Proteins labelled near kinase-dead ULK1-K46I tethered to mitochondria, compared with APEX2 alone, in human U2OS cells (1 to 394 of 789)

The K46I mutation in ULK1 replaces a lysine in the ATP-binding site and abolishes kinase activity. The fusion also carries an FKBP tag and the peroxidase APEX2. With rapalog it is recruited to an FRB bait anchored on the mitochondrial outer membrane by the FIS1 tail anchor. APEX2 then biotinylates neighbouring proteins during a short biotin-phenol and hydrogen peroxide pulse, and these are enriched on streptavidin beads. The same tethered FKBP-APEX2 without ULK1 serves as the reference.

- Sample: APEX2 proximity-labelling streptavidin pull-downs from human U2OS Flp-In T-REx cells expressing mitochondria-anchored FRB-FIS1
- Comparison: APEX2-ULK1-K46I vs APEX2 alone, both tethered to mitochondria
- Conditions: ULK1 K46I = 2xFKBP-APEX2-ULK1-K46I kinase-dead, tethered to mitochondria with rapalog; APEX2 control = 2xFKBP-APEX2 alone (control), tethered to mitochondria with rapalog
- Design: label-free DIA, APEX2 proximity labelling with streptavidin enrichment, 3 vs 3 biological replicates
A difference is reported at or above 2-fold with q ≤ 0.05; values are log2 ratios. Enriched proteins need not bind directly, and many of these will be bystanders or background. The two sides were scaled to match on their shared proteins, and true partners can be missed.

Of 6002 proteins tested, 789 were enriched.

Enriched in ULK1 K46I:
- ATG13 [O75143] | +5.1
- GK [P32189] | +4.4
- RB1CC1 [Q8TDY2] | +3.9
- CPT1A [P50416] | +3.7
- ULK1 [O75385] | +3.7
- PEX14 [O75381] | +3.4
- ATG101 [Q9BSB4] | +3.4
- TMEM135 [Q86UB9] | +3.4
- PEX13 [Q92968] | +3.3
- VDAC2 [P45880] | +3.2
- IMMT [Q16891] | +3.1
- CCPG1 [Q9ULG6] | +3.1
- TOMM20 [Q15388] | +3.0
- MARCHF5 [Q9NX47] | +3.0
- TOMM40 [O96008] | +3.0
- TAX1BP1 [Q86VP1] | +3.0
- VDAC3 [Q9Y277] | +3.0
- SAMM50 [Q9Y512] | +2.8
- TIMMDC1 [Q9NPL8] | +2.8
- TOMM70 [O94826] | +2.8
- PEX11B [O96011] | +2.7
- ACSL1 [P33121] | +2.7
- FEM1B [Q9UK73] | +2.7
- MFN1 [Q8IWA4] | +2.7
- RTN1 [Q16799] | +2.7
- PLEC [Q15149] | +2.7
- MAOA [P21397] | +2.7
- ACBD5 [Q5T8D3] | +2.6
- VIM [P08670] | +2.6
- NENF [Q9UMX5] | +2.6
- MCCC1 [Q96RQ3] | +2.6
- MTCH2 [Q9Y6C9] | +2.6
- ANXA6 [P08133] | +2.6
- RHOT2 [Q8IXI1] | +2.6
- MTX1 [Q13505] | +2.6
- TMEM11 [P17152] | +2.6
- NBR1 [Q14596] | +2.6
- MFN2 [O95140] | +2.6
- TDRKH [Q9Y2W6] | +2.6
- MYO19 [Q96H55] | +2.5
- ACBD4 [Q8NC06] | +2.5
- DNAJC11 [Q9NVH1] | +2.5
- PEX5 [P50542] | +2.5
- CHCHD3 [Q9NX63] | +2.5
- NT5C3A [Q9H0P0] | +2.5
- PEX6 [Q13608] | +2.5
- PEX1 [O43933] | +2.5
- OCIAD1 [Q9NX40] | +2.5
- LAMP1 [P11279] | +2.5
- BAX [Q07812] | +2.5
- MTX3 [Q5HYI7] | +2.5
- MTX2 [O75431] | +2.5
- EPPK1 [P58107] | +2.5
- STIL [Q15468] | +2.4
- ANXA5 [P08758] | +2.4
- GDAP1 [Q8TB36] | +2.4
- NES [P48681] | +2.4
- NDUFA10 [O95299] | +2.4
- NEFL [P07196] | +2.4
- SYBU [Q9NX95] | +2.4
- TIMM17A [Q99595] | +2.3
- TRAK1 [Q9UPV9] | +2.3
- TMT1B [Q6UX53] | +2.3
- INA [Q16352] | +2.3
- VDAC1 [P21796] | +2.3
- MUL1 [Q969V5] | +2.3
- ANXA1 [P04083] | +2.3
- MIGA2 [Q7L4E1] | +2.3
- ENTR1 [Q96C92] | +2.3
- ANXA2 [P07355] | +2.3
- PEX19 [P40855] | +2.3
- NDUFA8 [P51970] | +2.3
- ATG9A [Q7Z3C6] | +2.2
- ANXA7 [P20073] | +2.2
- HSDL1 [Q3SXM5] | +2.2
- MTCH1 [Q9NZJ7] | +2.2
- FKBP8 [Q14318] | +2.2
- SYNM [O15061] | +2.2
- IFFO2 [Q5TF58] | +2.2
- CEP152 [O94986] | +2.2
- CISD1 [Q9NZ45] | +2.2
- TYW1 [Q9NV66] | +2.2
- PDE3B [Q13370] | +2.1
- SQSTM1 [Q13501] | +2.1
- NDUFB10 [O96000] | +2.1
- BCL2L13 [Q9BXK5] | +2.1
- SARM1 [Q6SZW1] | +2.1
- OPA1 [O60313] | +2.1
- CYB5R1 [Q9UHQ9] | +2.1
- RPS18 [P62269] | +2.1
- RPS17 [P08708] | +2.1
- VEZT [Q9HBM0] | +2.1
- ATAD1 [Q8NBU5] | +2.1
- NCKAP5L [Q9HCH0] | +2.0
- LDAH [Q9H6V9] | +2.0
- SLC4A2 [P04920] | +2.0
- AKAP11 [Q9UKA4] | +2.0
- MRPL20 [Q9BYC9] | +2.0
- RPS10 [P46783] | +2.0
- SCCPDH [Q8NBX0] | +2.0
- MIGA1 [Q8NAN2] | +2.0
- MTOR [P42345] | +2.0
- DOP1B [Q9Y3R5] | +2.0
- AHNAK [Q09666] | +2.0
- MYO1B [O43795] | +2.0
- RPS2 [P15880] | +2.0
- RTN3 [O95197] | +2.0
- MTMR4 [Q9NYA4] | +2.0
- NDUFB7 [P17568] | +2.0
- ARMC10 [Q8N2F6] | +2.0
- CCDC136 [Q96JN2] | +2.0
- HK2 [P52789] | +2.0
- PC [P11498] | +2.0
- ATAD3B [Q5T9A4] | +1.9
- CALCOCO1 [Q9P1Z2] | +1.9
- RHOT1 [Q8IXI2] | +1.9
- SLC25A24 [Q6NUK1] | +1.9
- COX6C [P09669] | +1.9
- PEX3 [P56589] | +1.9
- RPL9 [P32969] | +1.9
- ATF6B [Q99941] | +1.9
- RPS25 [P62851] | +1.9
- PDZD8 [Q8NEN9] | +1.9
- WDCP [Q9H6R7] | +1.9
- PIK3AP1 [Q6ZUJ8] | +1.9
- ARMCX3 [Q9UH62] | +1.9
- GHITM [Q9H3K2] | +1.9
- ANKIB1 [Q9P2G1] | +1.9
- VPS13D [Q5THJ4] | +1.9
- PRR11 [Q96HE9] | +1.9
- RPS28 [P62857] | +1.9
- ATP6AP2 [O75787] | +1.9
- TMEM177 [Q53S58] | +1.9
- PRKAR2A [P13861] | +1.9
- ADAMTS5 [Q9UNA0] | +1.9
- KRT18 [P05783] | +1.9
- HSBP1 [O75506] | +1.9
- TMX1 [Q9H3N1] | +1.9
- CRACR2A [Q9BSW2] | +1.9
- OCIAD2 [Q56VL3] | +1.9
- KTN1 [Q86UP2] | +1.9
- KIF5A [Q12840] | +1.9
- RMDN1 [Q96DB5] | +1.8
- TRIM4 [Q9C037] | +1.8
- EXD2 [Q9NVH0] | +1.8
- PIBF1 [Q8WXW3] | +1.8
- STX18 [Q9P2W9] | +1.8
- RETSAT [Q6NUM9] | +1.8
- DAGLB [Q8NCG7] | +1.8
- OFD1 [O75665] | +1.8
- USP30 [Q70CQ3] | +1.8
- VPS13A [Q96RL7] | +1.8
- YME1L1 [Q96TA2] | +1.8
- MYH14 [Q7Z406] | +1.8
- RGPD5 [Q99666] | +1.8
- SNX19 [Q92543] | +1.8
- PRKACB [P22694] | +1.8
- PTRH2 [Q9Y3E5] | +1.8
- MYO5B [Q9ULV0] | +1.8
- STBD1 [O95210] | +1.8
- MTARC2 [Q969Z3] | +1.8
- PRICKLE1 [Q96MT3] | +1.8
- DSP [P15924] | +1.8
- NBAS [A2RRP1] | +1.8
- MFF [Q9GZY8] | +1.8
- ATP6V0D1 [P61421] | +1.8
- SORL1 [Q92673] | +1.8
- RPS20 [P60866] | +1.8
- FADS2 [O95864] | +1.8
- CALCOCO2 [Q13137] | +1.8
- TMF1 [P82094] | +1.8
- RASEF [Q8IZ41] | +1.8
- ANXA4 [P09525] | +1.8
- HMGCR [P04035] | +1.7
- MTFR1 [Q15390] | +1.7
- BAG2 [O95816] | +1.7
- CPNE3 [O75131] | +1.7
- SGTA [O43765] | +1.7
- AKAP13 [Q12802] | +1.7
- RPS11 [P62280] | +1.7
- SLMAP [Q14BN4] | +1.7
- DNAJC18 [Q9H819] | +1.7
- ABCD3 [P28288] | +1.7
- PPP1R15B [Q5SWA1] | +1.7
- KRT8 [P05787] | +1.7
- PBXIP1 [Q96AQ6] | +1.7
- DHCR24 [Q15392] | +1.7
- ARMC1 [Q9NVT9] | +1.7
- CLSTN1 [O94985] | +1.7
- SCIN [Q9Y6U3] | +1.7
- TMX2 [Q9Y320] | +1.7
- SV2A [Q7L0J3] | +1.7
- TRABD [Q9H4I3] | +1.7
- ZFYVE1 [Q9HBF4] | +1.7
- PLD6 [Q8N2A8] | +1.7
- CNST [Q6PJW8] | +1.7
- UBE4A [Q14139] | +1.7
- UGT8 [Q16880] | +1.7
- ESYT1 [Q9BSJ8] | +1.7
- AGPAT5 [Q9NUQ2] | +1.7
- KIDINS220 [Q9ULH0] | +1.7
- STIM1 [Q13586] | +1.7
- COX4I1 [P13073] | +1.7
- NEURL4 [Q96JN8] | +1.6
- SFXN4 [Q6P4A7] | +1.6
- COMMD10 [Q9Y6G5] | +1.6
- MT-ATP8 [P03928] | +1.6
- CLGN [O14967] | +1.6
- PRKCA [P17252] | +1.6
- GYG1 [P46976] | +1.6
- HK1 [P19367] | +1.6
- RTN4 [Q9NQC3] | +1.6
- ITPRID2 [P28290] | +1.6
- MTFR2 [Q6P444] | +1.6
- TFRC [P02786] | +1.6
- CKMT1A [P12532] | +1.6
- HSP90AB4P [Q58FF6] | +1.6
- MTFR1L [Q9H019] | +1.6
- SCFD2 [Q8WU76] | +1.6
- ANXA11 [P50995] | +1.6
- ARMCX4 [Q5H9R4] | +1.6
- GPD2 [P43304] | +1.6
- AKAP1 [Q92667] | +1.6
- PRKCB [P05771] | +1.6
- CMC2 [Q9NRP2] | +1.6
- TRPM7 [Q96QT4] | +1.6
- ARL6IP5 [O75915] | +1.6
- CPNE8 [Q86YQ8] | +1.6
- FILIP1L [Q4L180] | +1.6
- MAVS [Q7Z434] | +1.6
- TRIM37 [O94972] | +1.6
- ATAD3A [Q9NVI7] | +1.6
- HSP90AA1 [P07900] | +1.6
- LMTK2 [Q8IWU2] | +1.6
- CLMN [Q96JQ2] | +1.6
- USP20 [Q9Y2K6] | +1.6
- TIMM10 [P62072] | +1.6
- TMEM131L [A2VDJ0] | +1.6
- PIGK [Q92643] | +1.6
- ECE1 [P42892] | +1.6
- RPS21 [P63220] | +1.6
- S100A10 [P60903] | +1.6
- FAR1 [Q8WVX9] | +1.6
- TBC1D15 [Q8TC07] | +1.6
- DNAJB12 [Q9NXW2] | +1.6
- KIFBP [Q96EK5] | +1.6
- ATP5F1C [P36542] | +1.6
- SNAP47 [Q5SQN1] | +1.6
- TGOLN2 [O43493] | +1.6
- SIDT2 [Q8NBJ9] | +1.6
- WDR91 [A4D1P6] | +1.6
- RNF34 [Q969K3] | +1.6
- BNIP3 [Q12983] | +1.6
- CANX [P27824] | +1.5
- SYDE1 [Q6ZW31] | +1.5
- DHRS7B [Q6IAN0] | +1.5
- SPIRE1 [Q08AE8] | +1.5
- AHNAK2 [Q8IVF2] | +1.5
- RPSA [P08865] | +1.5
- USP33 [Q8TEY7] | +1.5
- UBXN8 [O00124] | +1.5
- PRKAR2B [P31323] | +1.5
- PIKFYVE [Q9Y2I7] | +1.5
- SLC25A46 [Q96AG3] | +1.5
- RPS15 [P62841] | +1.5
- CEP350 [Q5VT06] | +1.5
- FADS1 [O60427] | +1.5
- DBN1 [Q16643] | +1.5
- TEX2 [Q8IWB9] | +1.5
- MYO5A [Q9Y4I1] | +1.5
- TSC2 [P49815] | +1.5
- CHCHD2 [Q9Y6H1] | +1.5
- STRN [O43815] | +1.5
- CSPP1 [Q1MSJ5] | +1.5
- BCAP31 [P51572] | +1.5
- AGK [Q53H12] | +1.5
- TUBGCP5 [Q96RT8] | +1.5
- RRBP1 [Q9P2E9] | +1.5
- FUNDC2 [Q9BWH2] | +1.5
- MYO18A [Q92614] | +1.5
- EDRF1 [Q3B7T1] | +1.5
- HSP90AB1 [P08238] | +1.5
- TSC1 [Q92574] | +1.5
- BNIP3L [O60238] | +1.5
- CEP131 [Q9UPN4] | +1.5
- DEF8 [Q6ZN54] | +1.5
- AGPAT3 [Q9NRZ7] | +1.5
- MBOAT2 [Q6ZWT7] | +1.5
- ARL8B [Q9NVJ2] | +1.5
- PIK3R4 [Q99570] | +1.5
- RACK1 [P63244] | +1.5
- STRN3 [Q13033] | +1.5
- SSH2 [Q76I76] | +1.5
- LPCAT1 [Q8NF37] | +1.5
- VMA12 [Q8N511] | +1.5
- KLHL9 [Q9P2J3] | +1.5
- CCDC14 [Q49A88] | +1.5
- RAB24 [Q969Q5] | +1.5
- RSPRY1 [Q96DX4] | +1.5
- LCLAT1 [Q6UWP7] | +1.5
- AZI2 [Q9H6S1] | +1.5
- RGPD1/RGPD2 [P0DJD0] | +1.5
- LNPEP [Q9UIQ6] | +1.5
- RPS16 [P62249] | +1.5
- FAM177A1 [Q8N128] | +1.5
- ABHD16A [O95870] | +1.5
- RPL26/RPL26L1 [P61254] | +1.5
- ZNFX1 [Q9P2E3] | +1.5
- ANKRD13A [Q8IZ07] | +1.5
- C9orf72 [Q96LT7] | +1.5
- INF2 [Q27J81] | +1.5
- SLC27A4 [Q6P1M0] | +1.5
- BNIP1 [Q12981] | +1.5
- EIF2AK3 [Q9NZJ5] | +1.5
- ANKMY2 [Q8IV38] | +1.5
- ITPR2 [Q14571] | +1.5
- FKBP15 [Q5T1M5] | +1.5
- RMDN3 [Q96TC7] | +1.5
- ZSWIM8 [A7E2V4] | +1.5
- MIA3 [Q5JRA6] | +1.5
- ATL1 [Q8WXF7] | +1.5
- ACSL4 [O60488] | +1.5
- RHBDF2 [Q6PJF5] | +1.5
- SIK3 [Q9Y2K2] | +1.5
- COLEC12 [Q5KU26] | +1.5
- STIM2 [Q9P246] | +1.5
- CAV1 [Q03135] | +1.5
- VPS18 [Q9P253] | +1.5
- SMCR8 [Q8TEV9] | +1.4
- DBT [P11182] | +1.4
- CEPT1 [Q9Y6K0] | +1.4
- ATP7B [P35670] | +1.4
- PCM1 [Q15154] | +1.4
- ERLIN1 [O75477] | +1.4
- KRT19 [P08727] | +1.4
- VPS50 [Q96JG6] | +1.4
- TMEM214 [Q6NUQ4] | +1.4
- PNPLA7 [Q6ZV29] | +1.4
- CEP72 [Q9P209] | +1.4
- TIMM21 [Q9BVV7] | +1.4
- ARV1 [Q9H2C2] | +1.4
- UNC13B [O14795] | +1.4
- CLTA [P09496] | +1.4
- PCCB [P05166] | +1.4
- SEC62 [Q99442] | +1.4
- LIFR [P42702] | +1.4
- NPC1 [O15118] | +1.4
- REEP3 [Q6NUK4] | +1.4
- OSBPL3 [Q9H4L5] | +1.4
- ZW10 [O43264] | +1.4
- SLC25A4 [P12235] | +1.4
- SYNJ2BP [P57105] | +1.4
- RDH11 [Q8TC12] | +1.4
- METTL9 [Q9H1A3] | +1.4
- TGFBRAP1 [Q8WUH2] | +1.4
- LNPK [Q9C0E8] | +1.4
- FYCO1 [Q9BQS8] | +1.4
- PRKAA2 [P54646] | +1.4
- OMA1 [Q96E52] | +1.4
- CHCHD4 [Q8N4Q1] | +1.4
- STX17 [P56962] | +1.4
- APOOL [Q6UXV4] | +1.4
- VAC14 [Q08AM6] | +1.4
- STK11IP [Q8N1F8] | +1.4
- ATP6V1E1 [P36543] | +1.4
- PJA2 [O43164] | +1.4
- ANKLE2 [Q86XL3] | +1.4
- VPS11 [Q9H270] | +1.4
- EXOC6 [Q8TAG9] | +1.4
- PCNT [O95613] | +1.4
- BIRC6 [Q9NR09] | +1.4
- CEP97 [Q8IW35] | +1.4
- ATF6 [P18850] | +1.4
- FHIP2A [Q5W0V3] | +1.4
- ILVBL [A1L0T0] | +1.4

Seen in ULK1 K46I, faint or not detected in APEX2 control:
- NOCT [Q9UK39] | 3/3 replicates
- PEX12 [O00623] | 3/3 replicates
- TIMM9 [Q9Y5J7] | 3/3 replicates
- EXT2 [Q93063] | 3/3 replicates
- FBXL4 [Q9UKA2] | 3/3 replicates
- C6orf47 [O95873] | 3/3 replicates
- CLCN7 [P51798] | 3/3 replicates
- ANGEL1 [Q9UNK9] | 3/3 replicates
- FAR2 [Q96K12] | 3/3 replicates
- ARMCX2 [Q7L311] | 3/3 replicates
- CLPTM1 [O96005] | 3/3 replicates
- IFFO1 [Q0D2I5] | 3/3 replicates
- RUSC2 [Q8N2Y8] | 3/3 replicates
- ZCCHC14 [Q8WYQ9] | 3/3 replicates
- ANO10 [Q9NW15] | 3/3 replicates
- SNX13 [Q9Y5W8] | 3/3 replicates
- IFITM2 [Q01629] | 3/3 replicates
- GRAMD2B [Q96HH9] | 3/3 replicates
- PTGS2 [P35354] | 3/3 replicates

The ULK1 complex stands out: ATG13, RB1CC1 (FIP200) and ATG101 all rise strongly with the bait. These are joined by outer mitochondrial membrane proteins (TOMM20, TOMM40, TOMM70, SAMM50, VDAC2, VDAC3, MFN1, MARCHF5) and by the receptor CCPG1. Peroxisomal membrane proteins (PEX13, PEX14, PEX11B, TMEM135) also appear, plausibly because the FIS1 tail anchor also targets peroxisomes.